Proteome of differentiated epithelial cells microdissected from human colon organoids grown in vitro (1 to 232 of 7434)

Human colon organoids are three-dimensional epithelial cultures derived from adult intestinal stem cells. They contain both stem cells and cells that have begun to mature. Cells classified as differentiated epithelium by AI-guided image analysis were cut out by laser microdissection and profiled by mass spectrometry.

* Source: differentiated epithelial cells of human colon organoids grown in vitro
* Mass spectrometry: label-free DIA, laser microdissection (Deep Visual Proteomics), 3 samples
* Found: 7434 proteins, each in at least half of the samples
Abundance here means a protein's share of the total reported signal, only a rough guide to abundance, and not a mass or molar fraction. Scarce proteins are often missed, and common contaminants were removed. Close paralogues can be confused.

symbol,protein_id,protein_name,amount (%)
H2BC18/H2BC9,Q5QNW6,Histone H2B type 2-F,3
KRT19,P08727,"Keratin, type I cytoskeletal 19",2.8
KRT8,P05787,"Keratin, type II cytoskeletal 8",2.6
FABP1,P07148,"Fatty acid-binding protein, liver",2
ACTG1,P63261,"Actin, cytoplasmic 2",2
H2AC11/H2AC7/H2AC12/…,P0C0S8,Histone H2A type 1,1.8
PKM,P14618,Pyruvate kinase PKM,0.97
LGALS4,P56470,Galectin-4,0.92
EEF1A1,P68104,Elongation factor 1-alpha 1,0.84
H4C1,P62805,Histone H4,0.79
KRT18,P05783,"Keratin, type I cytoskeletal 18",0.75
KRT20,P35900,"Keratin, type I cytoskeletal 20",0.7
H3-3A,P84243,Histone H3.3,0.68
S100A6,P06703,Protein S100-A6,0.68
GAPDH,P04406,Glyceraldehyde-3-phosphate dehydrogenase,0.68
ALDOA,P04075,Fructose-bisphosphate aldolase A,0.67
LDHA,P00338,L-lactate dehydrogenase A chain,0.66
LGALS3,P17931,Galectin-3,0.65
TUBA4A,P68366,Tubulin alpha-4A chain,0.59
H3-7,Q5TEC6,Histone H3-7,0.59
ENO1,P06733,Alpha-enolase,0.52
UBC,P0CG48,Polyubiquitin-C,0.52
AGR2,O95994,Anterior gradient protein 2 homolog,0.48
H1-4,P10412,Histone H1.4,0.47
FCGBP,Q9Y6R7,IgGFc-binding protein,0.46
HSPA8,P11142,Heat shock cognate 71 kDa protein,0.45
TUBB4B,P68371,Tubulin beta-4B chain,0.42
CALM2,P0DP24,Calmodulin-2,0.38
PPIA,P62937,Peptidyl-prolyl cis-trans isomerase A,0.38
CKB,P12277,Creatine kinase B-type,0.37
YWHAE,P62258,14-3-3 protein epsilon,0.37
TRAP1,Q12931,"Heat shock protein 75 kDa, mitochondrial",0.32
HSP90AB1,P08238,Heat shock protein HSP 90-beta,0.3
ANXA2,P07355,Annexin A2,0.3
GPI,P06744,Glucose-6-phosphate isomerase,0.29
TUBB,P07437,Tubulin beta chain,0.29
HSPA5,P11021,Endoplasmic reticulum chaperone BiP,0.28
HSP90AA1,P07900,Heat shock protein HSP 90-alpha,0.28
PRDX1,Q06830,Peroxiredoxin-1,0.28
MYH9,P35579,Myosin-9,0.28
ATP5F1B,P06576,"ATP synthase F(1) complex subunit beta, mitochondrial",0.28
TUBA1A,Q71U36,Tubulin alpha-1A chain,0.28
IDH1,O75874,Isocitrate dehydrogenase [NADP] cytoplasmic,0.27
PGK1,P00558,Phosphoglycerate kinase 1,0.26
ACTN4,O43707,Alpha-actinin-4,0.26
HMGCS2,P54868,"Hydroxymethylglutaryl-CoA synthase, mitochondrial",0.26
HSPD1,P10809,"60 kDa heat shock protein, mitochondrial",0.26
H1-5,P16401,Histone H1.5,0.26
S100A10,P60903,Protein S100-A10,0.25
TXN,P10599,Thioredoxin,0.24
HNRNPA2B1,P22626,Heterogeneous nuclear ribonucleoproteins A2/B1,0.24
AHNAK,Q09666,Neuroblast differentiation-associated protein AHNAK,0.23
MYL6,P60660,Myosin light polypeptide 6,0.22
ATP5F1A,P25705,"ATP synthase F(1) complex subunit alpha, mitochondrial",0.22
CFL1,P23528,Cofilin-1,0.21
FASN,P49327,Fatty acid synthase,0.21
PFN1,P07737,Profilin-1,0.2
EEF2,P13639,Elongation factor 2,0.2
PRDX5,P30044,"Peroxiredoxin-5, mitochondrial",0.2
PIGR,P01833,Polymeric immunoglobulin receptor,0.19
NPM1,P06748,Nucleophosmin,0.19
HNRNPA1,P09651,Heterogeneous nuclear ribonucleoprotein A1,0.18
CLCA1,A8K7I4,Calcium-activated chloride channel regulator 1,0.18
HSPE1,P61604,"10 kDa heat shock protein, mitochondrial",0.17
LDHB,P07195,L-lactate dehydrogenase B chain,0.17
LMNA,P02545,Prelamin-A/C,0.17
PRDX2,P32119,Peroxiredoxin-2,0.17
VIL1,P09327,Villin-1,0.17
HSPA6,P17066,Heat shock 70 kDa protein 6,0.17
NCL,P19338,Nucleolin,0.16
TPM3,P06753,Tropomyosin alpha-3 chain,0.16
ALDH2,P05091,"Aldehyde dehydrogenase, mitochondrial",0.16
RPS8,P62241,Small ribosomal subunit protein eS8,0.16
TPI1,P60174,Triosephosphate isomerase,0.16
FABP5,Q01469,Fatty acid-binding protein 5,0.15
YWHAZ,P63104,14-3-3 protein zeta/delta,0.15
GSN,P06396,Gelsolin,0.15
ALDOC,P09972,Fructose-bisphosphate aldolase C,0.15
RPL27A,P46776,Large ribosomal subunit protein uL15,0.15
HSP90B1,P14625,Endoplasmin,0.15
S100A4,P26447,Protein S100-A4,0.15
MYH14,Q7Z406,Myosin-14,0.15
YWHAG,P61981,14-3-3 protein gamma,0.15
ACAT2,Q9BWD1,"Acetyl-CoA acetyltransferase, cytosolic",0.15
FLNB,O75369,Filamin-B,0.14
PDIA3,P30101,Protein disulfide-isomerase A3,0.14
NME1,P15531,Nucleoside diphosphate kinase A,0.14
TKT,P29401,Transketolase,0.14
ATP1A1,P05023,Sodium/potassium-transporting ATPase subunit alpha-1,0.14
CKMT1A,P12532,"Creatine kinase U-type, mitochondrial",0.14
RPL8,P62917,Large ribosomal subunit protein uL2,0.13
MVP,Q14764,Major vault protein,0.13
RAN,P62826,GTP-binding nuclear protein Ran,0.13
P4HB,P07237,Protein disulfide-isomerase,0.13
EEF1G,P26641,Elongation factor 1-gamma,0.13
ACAA2,P42765,"3-ketoacyl-CoA thiolase, mitochondrial",0.13
RPL7,P18124,Large ribosomal subunit protein uL30,0.13
FDPS,P14324,Farnesyl pyrophosphate synthase,0.13
RPS4X,P62701,"Small ribosomal subunit protein eS4, X isoform",0.12
HNRNPK,P61978,Heterogeneous nuclear ribonucleoprotein K,0.12
HSPA9,P38646,"Stress-70 protein, mitochondrial",0.12
TAGLN2,P37802,Transgelin-2,0.12
PLS1,Q14651,Plastin-1,0.12
RPSA,P08865,Small ribosomal subunit protein uS2,0.12
HSPB1,P04792,Heat shock protein beta-1,0.12
SLC25A5,P05141,ADP/ATP translocase 2,0.12
MYL12A,P19105,Myosin regulatory light chain 12A,0.12
ACLY,P53396,ATP-citrate synthase,0.12
RPL23A,P62750,Large ribosomal subunit protein uL23,0.12
PLEC,Q15149,Plectin,0.11
RPS3,P23396,Small ribosomal subunit protein uS3,0.11
HNRNPC,P07910,Heterogeneous nuclear ribonucleoproteins C1/C2,0.11
TPM4,P67936,Tropomyosin alpha-4 chain,0.11
CDH17,Q12864,Cadherin-17,0.11
HSPA1A/HSPA1B,P0DMV8,Heat shock 70 kDa protein 1A,0.11
PHB1,P35232,Prohibitin 1,0.11
SRSF3,P84103,Serine/arginine-rich splicing factor 3,0.11
PSMA1,P25786,Proteasome subunit alpha type-1,0.11
CS,O75390,"Citrate synthase, mitochondrial",0.11
DSP,P15924,Desmoplakin,0.11
EZR,P15311,Ezrin,0.11
MDH2,P40926,"Malate dehydrogenase, mitochondrial",0.1
UGDH,O60701,UDP-glucose 6-dehydrogenase,0.1
KHDRBS1,Q07666,"KH domain-containing, RNA-binding, signal transduction-associated protein 1",0.1
LSS,P48449,Lanosterol synthase,0.1
EEF1B2,P24534,Elongation factor 1-beta,0.1
GMDS,O60547,"GDP-mannose 4,6 dehydratase",0.1
RPL18,Q07020,Large ribosomal subunit protein eL18,0.1
TSPAN8,P19075,Tetraspanin-8,0.1
HNRNPU,Q00839,Heterogeneous nuclear ribonucleoprotein U,0.099
RPS2,P15880,Small ribosomal subunit protein uS5,0.099
WDR1,O75083,WD repeat-containing protein 1,0.097
RPS3A,P61247,Small ribosomal subunit protein eS1,0.096
RPL15,P61313,Large ribosomal subunit protein eL15,0.095
AHCY,P23526,Adenosylhomocysteinase,0.094
EIF4A1,P60842,Eukaryotic initiation factor 4A-I,0.094
EIF5A,P63241,Eukaryotic translation initiation factor 5A-1,0.094
RACK1,P63244,Small ribosomal subunit protein RACK1,0.093
NDRG1,Q92597,Protein NDRG1,0.093
RPLP2,P05387,Large ribosomal subunit protein P2,0.092
S100A11,P31949,Protein S100-A11,0.092
RPL7A,P62424,Large ribosomal subunit protein eL8,0.09
ARF1,P84077,ADP-ribosylation factor 1,0.09
RPL10A,P62906,Large ribosomal subunit protein uL1,0.089
HNRNPD,Q14103,Heterogeneous nuclear ribonucleoprotein D0,0.088
EEF1D,P29692,Elongation factor 1-delta,0.088
CLIC1,O00299,Chloride intracellular channel protein 1,0.088
RPS9,P46781,Small ribosomal subunit protein uS4,0.088
RPL4,P36578,Large ribosomal subunit protein uL4,0.087
HADH,Q16836,"Hydroxyacyl-coenzyme A dehydrogenase, mitochondrial",0.087
TUFM,P49411,"Elongation factor Tu, mitochondrial",0.087
SFPQ,P23246,"Splicing factor, proline- and glutamine-rich",0.087
PDCD6IP,Q8WUM4,Programmed cell death 6-interacting protein,0.086
RPS25,P62851,Small ribosomal subunit protein eS25,0.086
RPL13,P26373,Large ribosomal subunit protein eL13,0.086
CLTC,Q00610,Clathrin heavy chain 1,0.086
JUP,P14923,Junction plakoglobin,0.085
RAB1A,P62820,Ras-related protein Rab-1A,0.085
SCD,O00767,Stearoyl-CoA desaturase,0.085
MT-CO2,P00403,Cytochrome c oxidase subunit 2,0.084
DDX17,Q92841,Probable ATP-dependent RNA helicase DDX17,0.081
HNRNPA3,P51991,Heterogeneous nuclear ribonucleoprotein A3,0.081
OLFM4,Q6UX06,Olfactomedin-4,0.081
SHMT2,P34897,"Serine hydroxymethyltransferase, mitochondrial",0.081
FUS,P35637,RNA-binding protein FUS,0.081
COX5B,P10606,"Cytochrome c oxidase subunit 5B, mitochondrial",0.08
H2BC26,Q8N257,Histone H2B type 3-B,0.08
RPL29,P47914,Large ribosomal subunit protein eL29,0.08
RPL17,P18621,Large ribosomal subunit protein uL22,0.08
AKR1C3,P42330,Aldo-keto reductase family 1 member C3,0.079
ACADVL,P49748,"Very long-chain specific acyl-CoA dehydrogenase, mitochondrial",0.078
RPS26,P62854,Small ribosomal subunit protein eS26,0.078
DSG2,Q14126,Desmoglein-2,0.078
COPA,P53621,Coatomer subunit alpha,0.077
LASP1,Q14847,LIM and SH3 domain protein 1,0.077
CAPZA1,P52907,F-actin-capping protein subunit alpha-1,0.076
GSTP1,P09211,Glutathione S-transferase P,0.076
VCP,P55072,Transitional endoplasmic reticulum ATPase,0.076
GFPT1,Q06210,Glutamine--fructose-6-phosphate aminotransferase [isomerizing] 1,0.076
SLC25A3,Q00325,Solute carrier family 25 member 3,0.076
GANAB,Q14697,Neutral alpha-glucosidase AB,0.075
PEBP1,P30086,Phosphatidylethanolamine-binding protein 1,0.075
RPL27,P61353,Large ribosomal subunit protein eL27,0.074
UQCRC1,P31930,"Cytochrome b-c1 complex subunit 1, mitochondrial",0.074
EBP,Q15125,"3-beta-hydroxysteroid-Delta(8),Delta(7)-isomerase",0.074
TST,Q16762,Thiosulfate sulfurtransferase,0.073
GPA33,Q99795,Cell surface A33 antigen,0.073
RPS13,P62277,Small ribosomal subunit protein uS15,0.072
IDH2,P48735,"Isocitrate dehydrogenase [NADP], mitochondrial",0.072
PGD,P52209,"6-phosphogluconate dehydrogenase, decarboxylating",0.072
HMGB1,P09429,High mobility group protein B1,0.071
LMNB1,P20700,Lamin-B1,0.071
SPTBN1,Q01082,"Spectrin beta chain, non-erythrocytic 1",0.071
DLST,P36957,"Dihydrolipoyllysine-residue succinyltransferase component of 2-oxoglutarate dehydrogenase complex, mitochondrial",0.071
RPL12,P30050,Large ribosomal subunit protein uL11,0.071
PRDX3,P30048,"Thioredoxin-dependent peroxide reductase, mitochondrial",0.071
SPTAN1,Q13813,"Spectrin alpha chain, non-erythrocytic 1",0.071
DDX39B,Q13838,Spliceosome RNA helicase DDX39B,0.07
PDLIM1,O00151,PDZ and LIM domain protein 1,0.07
ITGA6,P23229,Integrin alpha-6,0.07
CTNNB1,P35222,Catenin beta-1,0.07
COX5A,P20674,"Cytochrome c oxidase subunit 5A, mitochondrial",0.07
RAC1,P63000,Ras-related C3 botulinum toxin substrate 1,0.069
H2AZ1/H2AZ2,P0C0S5,Histone H2A.Z,0.069
IQGAP1,P46940,Ras GTPase-activating-like protein IQGAP1,0.069
COX4I1,P13073,"Cytochrome c oxidase subunit 4 isoform 1, mitochondrial",0.068
DNM2,P50570,Dynamin-2,0.068
SLC12A2,P55011,Solute carrier family 12 member 2,0.068
PFKP,Q01813,"ATP-dependent 6-phosphofructokinase, platelet type",0.067
GNG12,Q9UBI6,Guanine nucleotide-binding protein G(I)/G(S)/G(O) subunit gamma-12,0.067
CCT3,P49368,T-complex protein 1 subunit gamma,0.067
PPIB,P23284,Peptidyl-prolyl cis-trans isomerase B,0.066
RPL6,Q02878,Large ribosomal subunit protein eL6,0.066
RPL19,P84098,Large ribosomal subunit protein eL19,0.066
RPS14,P62263,Small ribosomal subunit protein uS11,0.066
RPL35A,P18077,Large ribosomal subunit protein eL33,0.065
ALDH1A1,P00352,Aldehyde dehydrogenase 1A1,0.065
CANX,P27824,Calnexin,0.065
ACTR2,P61160,Actin-related protein 2,0.065
XRCC5,P13010,X-ray repair cross-complementing protein 5,0.065
SRSF6,Q13247,Serine/arginine-rich splicing factor 6,0.065
NONO,Q15233,Non-POU domain-containing octamer-binding protein,0.064
PDIA6,Q15084,Protein disulfide-isomerase A6,0.064
MYL9,P24844,Myosin regulatory light polypeptide 9,0.063
CTNNA1,P35221,Catenin alpha-1,0.063
PDIA4,P13667,Protein disulfide-isomerase A4,0.063
HSD17B12,Q53GQ0,Very-long-chain 3-oxoacyl-CoA reductase,0.063
PHB2,Q99623,Prohibitin-2,0.062
ARF4,P18085,ADP-ribosylation factor 4,0.062
DHCR7,Q9UBM7,7-dehydrocholesterol reductase,0.062
SRSF2,Q01130,Serine/arginine-rich splicing factor 2,0.062
COX6C,P09669,Cytochrome c oxidase subunit 6C,0.062

Markers of absorptive colonocytes, including FABP1, KRT20 and galectin-4, are among the most abundant proteins, alongside the simple-epithelium keratins. Glycolytic enzymes are also prominent, as is usual for cultured cells.